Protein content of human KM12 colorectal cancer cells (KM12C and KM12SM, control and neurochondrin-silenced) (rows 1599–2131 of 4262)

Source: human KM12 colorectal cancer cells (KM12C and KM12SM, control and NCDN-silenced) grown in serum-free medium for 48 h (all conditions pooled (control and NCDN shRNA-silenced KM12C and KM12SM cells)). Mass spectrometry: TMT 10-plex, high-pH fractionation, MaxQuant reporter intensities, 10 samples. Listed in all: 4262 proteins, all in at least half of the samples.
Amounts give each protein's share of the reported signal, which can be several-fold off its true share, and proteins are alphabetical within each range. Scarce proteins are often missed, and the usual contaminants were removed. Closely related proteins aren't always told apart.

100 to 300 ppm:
  ABR Active breakpoint cluster region-related protein
  ACAD8 Isobutyryl-CoA dehydrogenase, mitochondrial
  ACSF3 Malonate--CoA ligase ACSF3, mitochondrial
  ADNP Activity-dependent neuroprotector homeobox protein
  ADRM1 Proteasomal ubiquitin receptor ADRM1
  AHCYL2 Adenosylhomocysteinase 3
  ANAPC7 Anaphase-promoting complex subunit 7
  ANKHD1 Ankyrin repeat and KH domain-containing protein 1
  ANKMY2 Ankyrin repeat and MYND domain-containing protein 2
  APPL1 DCC-interacting protein 13-alpha
  ARHGEF1 Rho guanine nucleotide exchange factor 1
  ARL6IP5 PRA1 family protein 3
  ASCC3 Activating signal cointegrator 1 complex subunit 3
  ASH2L Set1/Ash2 histone methyltransferase complex subunit ASH2
  ATP5IF1 ATPase inhibitor, mitochondrial
  ATP5PD ATP synthase peripheral stalk subunit d, mitochondrial
  BAZ1A Bromodomain adjacent to zinc finger domain protein 1A
  CARM1 Histone-arginine methyltransferase CARM1
  CCDC137 Coiled-coil domain-containing protein 137
  CCNK Cyclin-K
  CD47 Leukocyte surface antigen CD47
  CDC42BPA Serine/threonine-protein kinase MRCK alpha
  CELF1 CUGBP Elav-like family member 1
  CEMIP2 Cell surface hyaluronidase CEMIP2
  CENPV Centromere protein V
  CHID1 Chitinase domain-containing protein 1
  CHTOP Chromatin target of PRMT1 protein
  CIT Citron Rho-interacting kinase
  CLPB Mitochondrial disaggregase
  CMSS1 Protein CMSS1
  CNDP2 Cytosolic non-specific dipeptidase
  CNPY2 Protein canopy homolog 2
  COG5 Conserved oligomeric Golgi complex subunit 5
  COPS2 COP9 signalosome complex subunit 2
  COTL1 Coactosin-like protein
  CPSF1 Cleavage and polyadenylation specificity factor subunit 1
  CSK Tyrosine-protein kinase CSK
  CYP2S1 Cytochrome P450 2S1
  CYP51A1 Lanosterol 14-alpha demethylase
  DDX55 ATP-dependent RNA helicase DDX55
  DDX56 Probable ATP-dependent RNA helicase DDX56
  DHX30 ATP-dependent RNA helicase DHX30
  DHX38 Pre-mRNA-splicing factor ATP-dependent RNA helicase PRP16
  DIP2B Disco-interacting protein 2 homolog B
  DLGAP5 Disks large-associated protein 5
  DPM1 Dolichol-phosphate mannosyltransferase subunit 1
  ECI1 Enoyl-CoA delta isomerase 1, mitochondrial
  EDC4 Enhancer of mRNA-decapping protein 4
  EGLN1 Egl nine homolog 1
  EIF3L Eukaryotic translation initiation factor 3 subunit L
  EIF4H Eukaryotic translation initiation factor 4H
  EMG1 Ribosomal RNA small subunit methyltransferase NEP1
  ERH Enhancer of rudimentary homolog
  ERMP1 Endoplasmic reticulum metallopeptidase 1
  FAM114A2 Protein FAM114A2
  FAM32A Protein FAM32A
  FAM98A Protein FAM98A
  G3BP2 Ras GTPase-activating protein-binding protein 2
  GAK Cyclin-G-associated kinase
  GIT1 ARF GTPase-activating protein GIT1
  GLB1 Beta-galactosidase
  GORASP2 Golgi reassembly-stacking protein 2
  GPHN Gephyrin
  GPT2 Alanine aminotransferase 2
  GPX8 Probable glutathione peroxidase 8
  GSR Glutathione reductase, mitochondrial
  HDAC2 Histone deacetylase 2
  HMGCS1 Hydroxymethylglutaryl-CoA synthase, cytoplasmic
  HMGN5 High mobility group nucleosome-binding domain-containing protein 5
  ILKAP Integrin-linked kinase-associated serine/threonine phosphatase 2C
  IST1 IST1 homolog
  ITGA2 Integrin alpha-2
  JMJD6 Bifunctional arginine demethylase and lysyl-hydroxylase JMJD6
  KYAT3 Kynurenine--oxoglutarate transaminase 3
  LMAN2 Vesicular integral-membrane protein VIP36
  LUC7L Putative RNA-binding protein Luc7-like 1
  MAN2A1 Alpha-mannosidase 2
  METTL17 Ribosome assembly protein METTL17, mitochondrial
  METTL3 N(6)-adenosine-methyltransferase catalytic subunit METTL3
  MINK1 Misshapen-like kinase 1
  MRPL1 Large ribosomal subunit protein uL1m
  MRPL38 Large ribosomal subunit protein mL38
  MRPS25 Small ribosomal subunit protein mS25
  MSH2 DNA mismatch repair protein Msh2
  MVP Major vault protein
  NBAS NBAS subunit of NRZ tethering complex
  NCBP2 Nuclear cap-binding protein subunit 2
  NDUFC2 NADH dehydrogenase [ubiquinone] 1 subunit C2
  NGDN Neuroguidin
  NIP7 60S ribosome subunit biogenesis protein NIP7 homolog
  NOL6 Nucleolar protein 6
  NOP16 Nucleolar protein 16
  NPLOC4 Nuclear protein localization protein 4 homolog
  NSFL1C NSFL1 cofactor p47
  OARD1 ADP-ribose glycohydrolase OARD1
  OSBPL3 Oxysterol-binding protein-related protein 3
  PAM16 Mitochondrial import inner membrane translocase subunit TIM16
  PDE12 2',5'-phosphodiesterase 12
  PDXDC1 Pyridoxal-dependent decarboxylase domain-containing protein 1
  PGM3 Phosphoacetylglucosamine mutase
  PLEKHA6 Pleckstrin homology domain-containing family A member 6
  PLIN3 Perilipin-3
  PLXNB2 Plexin-B2
  PNO1 RNA-binding protein PNO1
  PPHLN1 Periphilin-1
  PREB Guanine nucleotide-exchange factor SEC12
  PRPS1 Ribose-phosphate pyrophosphokinase 1
  PRPSAP2 Phosphoribosyl pyrophosphate synthase-associated protein 2
  PTP4A1/PTP4A2 Protein tyrosine phosphatase type IVA 1
  PTPN12 Tyrosine-protein phosphatase non-receptor type 12
  PTPN23 Tyrosine-protein phosphatase non-receptor type 23
  PTPRF Receptor-type tyrosine-protein phosphatase F
  PUM1 Pumilio homolog 1
  PURA Transcriptional activator protein Pur-alpha
  PYCR2 Pyrroline-5-carboxylate reductase 2
  RACGAP1 Rac GTPase-activating protein 1
  RBM22 Pre-mRNA-splicing factor RBM22
  RBM4/RBM4B RNA-binding protein 4
  RFC1 Replication factor C subunit 1
  RIF1 Telomere-associated protein RIF1
  RPF2 Ribosome production factor 2 homolog
  RPL37A Large ribosomal subunit protein eL43
  RRP1 Ribosomal RNA processing protein 1 homolog A
  SCAMP1 Secretory carrier-associated membrane protein 1
  SCRN1 Secernin-1
  SEPTIN8 Septin-8
  SGTA Small glutamine-rich tetratricopeptide repeat-containing protein alpha
  SHTN1 Shootin-1
  SLC25A11 Mitochondrial 2-oxoglutarate/malate carrier protein
  SLC2A1 Solute carrier family 2, facilitated glucose transporter member 1
  SLC39A14 Metal cation symporter ZIP14
  SPR Sepiapterin reductase
  SRP19 Signal recognition particle 19 kDa protein
  STAMBP STAM-binding protein
  STX5 Syntaxin-5
  TAOK1 Serine/threonine-protein kinase TAO1
  TERF2 Telomeric repeat-binding factor 2
  TFG Protein TFG
  THBS2 Thrombospondin-2
  TMED4 Transmembrane emp24 domain-containing protein 4
  TMEM165 Putative divalent cation/proton antiporter TMEM165
  TMEM45B Transmembrane protein 45B
  TNKS1BP1 182 kDa tankyrase-1-binding protein
  TRIR Telomerase RNA component interacting RNase
  TXLNG Gamma-taxilin
  UBE2H Ubiquitin-conjugating enzyme E2 H
  USP16 Ubiquitin carboxyl-terminal hydrolase 16
  VAC14 Protein VAC14 homolog
  VPS4B Vacuolar protein sorting-associated protein 4B
  WDR48 WD repeat-containing protein 48
  WDR82 WD repeat-containing protein 82
  XPO5 Exportin-5
  XPO7 Exportin-7
  YTHDF2 YTH domain-containing family protein 2
  ZC3H8 Zinc finger CCCH domain-containing protein 8
  ZCCHC8 Zinc finger CCHC domain-containing protein 8

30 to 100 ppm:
  ABI1 Abl interactor 1
  ACAD11 Acyl-CoA dehydrogenase family member 11
  ACADSB Short/branched chain specific acyl-CoA dehydrogenase, mitochondrial
  ACBD3 Golgi resident protein GCP60
  ACBD5 Acyl-CoA-binding domain-containing protein 5
  ACSS1 Acetyl-coenzyme A synthetase 2-like, mitochondrial
  AFG1L AFG1-like ATPase
  AK4 Adenylate kinase 4, mitochondrial
  ALDH16A1 Aldehyde dehydrogenase family 16 member A1
  ANKFY1 Rabankyrin-5
  ANKZF1 tRNA endonuclease ANKZF1
  AP2A2 AP-2 complex subunit alpha-2
  AP2M1 AP-2 complex subunit mu
  AP3M1 AP-3 complex subunit mu-1
  APAF1 Apoptotic protease-activating factor 1
  ARF1/ARF3 ADP-ribosylation factor 1
  ARFIP1 Arfaptin-1
  ARHGEF16 Rho guanine nucleotide exchange factor 16
  ARHGEF2 Rho guanine nucleotide exchange factor 2
  ARHGEF7 Rho guanine nucleotide exchange factor 7
  ARL8A ADP-ribosylation factor-like protein 8A
  ARMC8 Armadillo repeat-containing protein 8
  ASF1B Histone chaperone ASF1B
  ATP2C1 Calcium-transporting ATPase type 2C member 1
  ATP5MK ATP synthase F(0) complex subunit k, mitochondrial
  ATP6V1D V-type proton ATPase subunit D
  ATP6V1H V-type proton ATPase subunit H
  ATXN10 Ataxin-10
  AURKA Aurora kinase A
  AVL9 Late secretory pathway protein AVL9 homolog
  BDH1 D-beta-hydroxybutyrate dehydrogenase, mitochondrial
  BLM RecQ-like DNA helicase BLM
  BLMH Bleomycin hydrolase
  BLTP3B Bridge-like lipid transfer protein family member 3B
  BLVRB Flavin reductase (NADPH)
  BMS1 Ribosome biogenesis protein BMS1 homolog
  BROX BRO1 domain-containing protein BROX
  C1D Nuclear nucleic acid-binding protein C1D
  C9orf78 Splicing factor C9orf78
  CARS2 Probable cysteine--tRNA ligase, mitochondrial
  CASP7 Caspase-7
  CAT Catalase
  CCDC25 Coiled-coil domain-containing protein 25
  CCDC43 Coiled-coil domain-containing protein 43
  CCDC51 Mitochondrial potassium channel
  CCNT1 Cyclin-T1
  CD2AP CD2-associated protein
  CD46 Membrane cofactor protein
  CD55 Complement decay-accelerating factor
  CDC40 Pre-mRNA-processing factor 17
  CDCA2 Cell division cycle-associated protein 2
  CDK5RAP1 Mitochondrial tRNA methylthiotransferase CDK5RAP1
  CEBPZ CCAAT/enhancer-binding protein zeta
  CEP170 Centrosomal protein of 170 kDa
  CHD2 Chromodomain-helicase-DNA-binding protein 2
  CLYBL Citramalyl-CoA lyase, mitochondrial
  CNOT2 CCR4-NOT transcription complex subunit 2
  CNOT3 CCR4-NOT transcription complex subunit 3
  COG1 Conserved oligomeric Golgi complex subunit 1
  COPE Coatomer subunit epsilon
  COQ9 Ubiquinone biosynthesis protein COQ9, mitochondrial
  CPD Carboxypeptidase D
  CPSF2 Cleavage and polyadenylation specificity factor subunit 2
  CPSF7 Cleavage and polyadenylation specificity factor subunit 7
  CRK Adapter molecule crk
  CSNK1G1/CSNK1G3/CSNK1G2 Casein kinase I isoform gamma-1
  CSNK2A2 Casein kinase II subunit alpha'
  CSNK2B Casein kinase II subunit beta
  CYB5R3 NADH-cytochrome b5 reductase 3
  DBI Acyl-CoA-binding protein
  DBR1 Lariat debranching enzyme
  DDX10 Probable ATP-dependent RNA helicase DDX10
  DDX49 Probable ATP-dependent RNA helicase DDX49
  DECR2 Peroxisomal 2,4-dienoyl-CoA reductase [(3E)-enoyl-CoA-producing]
  DERA Deoxyribose-phosphate aldolase
  DHRS7 Dehydrogenase/reductase SDR family member 7
  DHX8 ATP-dependent RNA helicase DHX8
  DIAPH2 Protein diaphanous homolog 2
  DMAP1 DNA methyltransferase 1-associated protein 1
  DNAJA3 DnaJ homolog subfamily A member 3, mitochondrial
  DNAJB6 DnaJ homolog subfamily B member 6
  DNASE2 Deoxyribonuclease-2-alpha
  DNPEP Aspartyl aminopeptidase
  DOCK3/DOCK4 Dedicator of cytokinesis protein 3
  DTD1 D-aminoacyl-tRNA deacylase 1
  DYNLL2 Dynein light chain 2, cytoplasmic
  ECT2 Protein ECT2
  EFHD2 EF-hand domain-containing protein D2
  EGFR Epidermal growth factor receptor
  EHBP1 EH domain-binding protein 1
  EIF5 Eukaryotic translation initiation factor 5
  EMSY BRCA2-interacting transcriptional repressor EMSY
  EP400 E1A-binding protein p400
  EPB41 Protein 4.1
  ERBIN Erbin
  ERC1 ELKS/Rab6-interacting/CAST family member 1
  EXOC2 Exocyst complex component 2
  EXOC8 Exocyst complex component 8
  F11R Junctional adhesion molecule A
  FAM162A Protein FAM162A
  FAM3C Protein FAM3C
  FAM50A Protein FAM50A
  FAM91A1 Protein FAM91A1
  FDFT1 Squalene synthase
  FDXR NADPH:adrenodoxin oxidoreductase, mitochondrial
  FIS1 Mitochondrial fission 1 protein
  FKBP10 Peptidyl-prolyl cis-trans isomerase FKBP10
  FKBP15 FK506-binding protein 15
  FLOT2 Flotillin-2
  FSAF1 40S small subunit processome assembly factor 1
  FUS RNA-binding protein FUS
  GABARAP/GABARAPL1 Gamma-aminobutyric acid receptor-associated protein
  GALE UDP-glucose 4-epimerase
  GALNT4 Polypeptide N-acetylgalactosaminyltransferase 4
  GAR1 H/ACA ribonucleoprotein complex subunit 1
  GATB Glutamyl-tRNA(Gln) amidotransferase subunit B, mitochondrial
  GBP1 Guanylate-binding protein 1
  GCC2 GRIP and coiled-coil domain-containing protein 2
  GDAP1 Ganglioside-induced differentiation-associated protein 1
  GEMIN5 Gem-associated protein 5
  GET3 ATPase GET3
  GHDC GH3 domain-containing protein
  GIPC1 PDZ domain-containing protein GIPC1
  GLS Glutaminase kidney isoform, mitochondrial
  GLYR1 Cytokine-like nuclear factor N-PAC
  GMPPB Mannose-1-phosphate guanylyltransferase catalytic subunit beta
  GMPR2 GMP reductase 2
  GNAI3 Guanine nucleotide-binding protein G(i) subunit alpha-3
  GNL1 Guanine nucleotide-binding protein-like 1
  GOLPH3 Golgi phosphoprotein 3
  GPD1L Glycerol-3-phosphate dehydrogenase 1-like protein
  GTF3C1 General transcription factor 3C polypeptide 1
  GTF3C4 General transcription factor 3C polypeptide 4
  GTPBP10 GTP-binding protein 10
  HDGFL2 Hepatoma-derived growth factor-related protein 2
  HEATR1 HEAT repeat-containing protein 1
  HEATR3 HEAT repeat-containing protein 3
  HELLS Lymphoid-specific helicase
  HEXIM1 Protein HEXIM1
  HMBS Porphobilinogen deaminase
  HOOK3 Protein Hook homolog 3
  HTATIP2 Protein HTATIP2
  IDH3G Isocitrate dehydrogenase [NAD] subunit gamma, mitochondrial
  INPP1 Inositol polyphosphate 1-phosphatase
  ISG20L2 Interferon-stimulated 20 kDa exonuclease-like 2
  ITGAV Integrin alpha-V
  IWS1 Protein IWS1 homolog
  KEAP1 Kelch-like ECH-associated protein 1
  KIAA2013 Uncharacterized protein KIAA2013
  KIF13B Kinesin-like protein KIF13B
  KIF21A Kinesin-like protein KIF21A
  KIN DNA/RNA-binding protein KIN17
  KLC4 Kinesin light chain 4
  KPNA6 Importin subunit alpha-7
  LAMP2 Lysosome-associated membrane glycoprotein 2
  LAS1L Ribosomal biogenesis protein LAS1L
  LASP1 LIM and SH3 domain protein 1
  LEMD3 Inner nuclear membrane protein Man1
  LGALS4 Galectin-4
  LRPAP1 Alpha-2-macroglobulin receptor-associated protein
  LRRC1 Leucine-rich repeat-containing protein 1
  LRRC57 Leucine-rich repeat-containing protein 57
  LSM14B Protein LSM14 homolog B
  LSM6 U6 snRNA-associated Sm-like protein LSm6
  MAD1L1 Mitotic spindle assembly checkpoint protein MAD1
  MAGOH/MAGOHB Protein mago nashi homolog
  MAP1S Microtubule-associated protein 1S
  MAP2K7 Dual specificity mitogen-activated protein kinase kinase 7
  METTL5 rRNA N(6)-adenosine-methyltransferase METTL5
  MLKL Mixed lineage kinase domain-like protein
  MOB1A/MOB1B MOB kinase activator 1A
  MOCS3 Adenylyltransferase and sulfurtransferase MOCS3
  MOSPD2 Motile sperm domain-containing protein 2
  MRM3 rRNA methyltransferase 3, mitochondrial
  MRPL19 Large ribosomal subunit protein bL19m
  MRPL30 Large ribosomal subunit protein uL30m
  MRPL35 Large ribosomal subunit protein bL35m
  MRPL4 Large ribosomal subunit protein uL4m
  MRPL47 Large ribosomal subunit protein uL29m
  MRPS12 Small ribosomal subunit protein uS12m
  MRPS23 Small ribosomal subunit protein mS23
  MRPS28 Small ribosomal subunit protein bS1m
  MRPS30 Large ribosomal subunit protein mL65
  MTHFD2 Bifunctional methylenetetrahydrofolate dehydrogenase/cyclohydrolase, mitochondrial
  MTX2 Metaxin-2
  MUC13 Mucin-13
  MX1 Interferon-induced GTP-binding protein Mx1
  MYCBP2 E3 ubiquitin-protein ligase MYCBP2
  NAA16 N-alpha-acetyltransferase 16, NatA auxiliary subunit
  NADK2 NAD kinase 2, mitochondrial
  NAE1 NEDD8-activating enzyme E1 regulatory subunit
  NAP1L1 Nucleosome assembly protein 1-like 1
  NAPG Gamma-soluble NSF attachment protein
  NCAPD2 Condensin complex subunit 1
  NCOA5 Nuclear receptor coactivator 5
  NDUFB10 NADH dehydrogenase [ubiquinone] 1 beta subcomplex subunit 10
  NDUFB4 NADH dehydrogenase [ubiquinone] 1 beta subcomplex subunit 4
  NDUFS4 NADH dehydrogenase [ubiquinone] iron-sulfur protein 4, mitochondrial
  NDUFS5 NADH dehydrogenase [ubiquinone] iron-sulfur protein 5
  NDUFS7 NADH dehydrogenase [ubiquinone] iron-sulfur protein 7, mitochondrial
  NFKB1 Nuclear factor NF-kappa-B p105 subunit
  NHERF1 Na(+)/H(+) exchange regulatory cofactor NHE-RF1
  NIBAN1 Protein Niban 1
  NMD3 60S ribosomal export protein NMD3
  NOB1 RNA-binding protein NOB1
  NOL8 Nucleolar protein 8
  NOP10 H/ACA ribonucleoprotein complex subunit 3
  NOSIP Nitric oxide synthase-interacting protein
  NSUN5 28S rRNA (cytosine-C(5))-methyltransferase
  NUCB1 Nucleobindin-1
  NUDCD1 NudC domain-containing protein 1
  NUP107 Nuclear pore complex protein Nup107
  NUP153 Nuclear pore complex protein Nup153
  OAS1 2'-5'-oligoadenylate synthase 1
  OPLAH 5-oxoprolinase
  OXSR1 Serine/threonine-protein kinase OSR1
  P3H1 Prolyl 3-hydroxylase 1
  PABPN1 Polyadenylate-binding protein 2
  PARN Poly(A)-specific ribonuclease PARN
  PBRM1 Protein polybromo-1
  PCCA Propionyl-CoA carboxylase alpha chain, mitochondrial
  PCNP PEST proteolytic signal-containing nuclear protein
  PDIA5 Protein disulfide-isomerase A5
  PDLIM5 PDZ and LIM domain protein 5
  PELP1 Proline-, glutamic acid- and leucine-rich protein 1
  PGLS 6-phosphogluconolactonase
  PGP Glycerol-3-phosphate phosphatase
  PHYH Phytanoyl-CoA dioxygenase, peroxisomal
  PITPNA Phosphatidylinositol transfer protein alpha isoform
  PLD3 5'-3' exonuclease PLD3
  PLOD1 Procollagen-lysine,2-oxoglutarate 5-dioxygenase 1
  PMPCB Mitochondrial-processing peptidase subunit beta
  PNISR Arginine/serine-rich protein PNISR
  POFUT1 GDP-fucose protein O-fucosyltransferase 1
  POGLUT1 Protein O-glucosyltransferase 1
  POLR1G DNA-directed RNA polymerase I subunit RPA34
  POLR2E DNA-directed RNA polymerases I, II, and III subunit RPABC1
  POLR3A DNA-directed RNA polymerase III subunit RPC1
  PPIP5K2/PPIP5K1 Inositol hexakisphosphate and diphosphoinositol-pentakisphosphate kinase 2
  PPM1A Protein phosphatase 1A
  PPP1CB Serine/threonine-protein phosphatase PP1-beta catalytic subunit
  PPP1CC Serine/threonine-protein phosphatase PP1-gamma catalytic subunit
  PPP4R2 Serine/threonine-protein phosphatase 4 regulatory subunit 2
  PRIM2 DNA primase large subunit
  PRKAG1 5'-AMP-activated protein kinase subunit gamma-1
  PRP4K Serine/threonine-protein kinase PRP4 homolog
  PRRC2A Protein PRRC2A
  PSAP Prosaposin
  PSMB2 Proteasome subunit beta type-2
  PSMB4 Proteasome subunit beta type-4
  PSMB6 Proteasome subunit beta type-6
  PSMB8 Proteasome subunit beta type-8
  PSMF1 Proteasome inhibitor PI31 subunit
  PTK2 Focal adhesion kinase 1
  PTPA Serine/threonine-protein phosphatase 2A activator
  PTPMT1 Phosphatidylglycerophosphatase and protein-tyrosine phosphatase 1
  PYCR1 Pyrroline-5-carboxylate reductase 1, mitochondrial
  QRICH1 Transcriptional regulator QRICH1
  RAB25 Ras-related protein Rab-25
  RAD23B UV excision repair protein RAD23 homolog B
  RAVER1 Ribonucleoprotein PTB-binding 1
  RBBP5 Retinoblastoma-binding protein 5
  RBM12 RNA-binding protein 12
  RBM12B RNA-binding protein 12B
  RBM3 RNA-binding protein 3
  RBM8A RNA-binding protein 8A
  RCN2 Reticulocalbin-2
  REXO2 Oligoribonuclease, mitochondrial
  RIOX2 Ribosomal oxygenase 2
  RNMT mRNA cap guanine-N(7) methyltransferase
  ROCK1 Rho-associated protein kinase 1
  RP2 Protein XRP2
  RPA2 Replication protein A 32 kDa subunit
  RPL36 Large ribosomal subunit protein eL36
  RPS12 Small ribosomal subunit protein eS12
  RPS21 Small ribosomal subunit protein eS21
  RPS28 Small ribosomal subunit protein eS28
  RPS29 Small ribosomal subunit protein uS14
  RRAS2 Ras-related protein R-Ras2
  RRM1 Ribonucleoside-diphosphate reductase large subunit
  RRP9 U3 small nucleolar RNA-interacting protein 2
  RSRC2 Arginine/serine-rich coiled-coil protein 2
  RSU1 Ras suppressor protein 1
  SARS2 Serine--tRNA ligase, mitochondrial
  SCAND3 SCAN domain-containing protein 3
  SCO2 Protein SCO2 homolog, mitochondrial
  SCRIB Protein scribble homolog
  SDAD1 Protein SDA1 homolog
  SEC23B Protein transport protein Sec23B
  SEC24A Protein transport protein Sec24A
  SEC24D Protein transport protein Sec24D
  SEC61A1/SEC61A2 Protein transport protein Sec61 subunit alpha isoform 1
  SET/SETSIP Protein SET
  SF1 Splicing factor 1
  SFXN2 Sideroflexin-2
  SH3GL1/SH3GL2 Endophilin-A2
  SHMT1 Serine hydroxymethyltransferase, cytosolic
  SLC27A2 Long-chain fatty acid transport protein 2
  SLC38A2 Sodium-coupled neutral amino acid symporter 2
  SLC39A10 Zinc transporter ZIP10
  SLC4A7 Sodium bicarbonate cotransporter 3
  SLC7A5 Large neutral amino acids transporter small subunit 1
  SMARCA4 SWI/SNF-related matrix-associated actin-dependent regulator of chromatin subfamily A member 4
  SMARCE1 SWI/SNF-related matrix-associated actin-dependent regulator of chromatin subfamily E member 1
  SMCHD1 Structural maintenance of chromosomes flexible hinge domain-containing protein 1
  SMS Spermine synthase
  SMU1 WD40 repeat-containing protein SMU1
  SNRNP40 U5 small nuclear ribonucleoprotein 40 kDa protein
  SNRPA1 U2 small nuclear ribonucleoprotein A'
  SNRPC U1 small nuclear ribonucleoprotein C
  SNRPD3 Small nuclear ribonucleoprotein Sm D3
  SNTB1 Beta-1-syntrophin
  SPRYD4 SPRY domain-containing protein 4
  SPTLC1 Serine palmitoyltransferase 1
  SRSF10 Serine/arginine-rich splicing factor 10
  STAT3 Signal transducer and activator of transcription 3
  STX4 Syntaxin-4
  STXBP2 Syntaxin-binding protein 2
  SUMO2 Small ubiquitin-related modifier 2
  SVIL Supervillin
  SWAP70 Switch-associated protein 70
  SYAP1 Synapse-associated protein 1
  SYMPK Symplekin
  TACC2 Transforming acidic coiled-coil-containing protein 2
  TAF6 Transcription initiation factor TFIID subunit 6
  TAOK2 Serine/threonine-protein kinase TAO2
  TATDN1 Deoxyribonuclease TATDN1
  TBC1D5 TBC1 domain family member 5
  TBL1XR1 F-box-like/WD repeat-containing protein TBL1XR1
  TFIP11 Tuftelin-interacting protein 11
  THEM6 Protein THEM6
  TIMM50 Mitochondrial import inner membrane translocase subunit TIM50
  TIPRL TIP41-like protein
  TMEM209 Transmembrane protein 209
  TMEM43 Transmembrane protein 43
  TMEM87A Transmembrane protein 87A
  TPD52L2 Tumor protein D54
  TPMT Thiopurine S-methyltransferase
  TRAF2 TNF receptor-associated factor 2
  TRAM1 Translocating chain-associated membrane protein 1
  TRIM2 Tripartite motif-containing protein 2
  TRIP12 E3 ubiquitin-protein ligase TRIP12
  TRMT5 tRNA (guanine(37)-N(1))-methyltransferase
  TRMT6 tRNA (adenine(58)-N(1))-methyltransferase non-catalytic subunit TRM6
  TRRAP Transformation/transcription domain-associated protein
  TSG101 Tumor susceptibility gene 101 protein
  TTC27 Tetratricopeptide repeat protein 27
  TUBG1/TUBG2 Tubulin gamma-1 chain
  TXLNA Alpha-taxilin
  TXNL1 Thioredoxin-like protein 1
  U2AF1 Splicing factor U2AF 35 kDa subunit
  UBE2K Ubiquitin-conjugating enzyme E2 K
  UBE2O (E3-independent) E2 ubiquitin-conjugating enzyme
  UBE2S Ubiquitin-conjugating enzyme E2 S
  UBLCP1 Ubiquitin-like domain-containing CTD phosphatase 1
  UCHL5 Ubiquitin carboxyl-terminal hydrolase isozyme L5
  UFC1 Ubiquitin-fold modifier-conjugating enzyme 1
  UQCR10 Cytochrome b-c1 complex subunit 9
  USP15 Ubiquitin carboxyl-terminal hydrolase 15
  VPS4A Vacuolar protein sorting-associated protein 4A
  WAPL Wings apart-like protein homolog
  WARS2 Tryptophan--tRNA ligase, mitochondrial
  WDHD1 WD repeat and HMG-box DNA-binding protein 1
  WDR12 Ribosome biogenesis protein WDR12
  WDR3 WD repeat-containing protein 3
  WDR33 pre-mRNA 3' end processing protein WDR33
  WDR43 WD repeat-containing protein 43
  WDR44 WD repeat-containing protein 44
  WDR5 WD repeat-containing protein 5
  YBX3 Y-box-binding protein 3
  ZC2HC1A Zinc finger C2HC domain-containing protein 1A
  ZMAT2 Zinc finger matrin-type protein 2
  ZNF326 DBIRD complex subunit ZNF326
  ZNF622 Cytoplasmic 60S subunit biogenesis factor ZNF622
  ZNF76/ZNF143 Zinc finger protein 76
  ZW10 Centromere/kinetochore protein zw10 homolog
  ZWILCH Protein zwilch homolog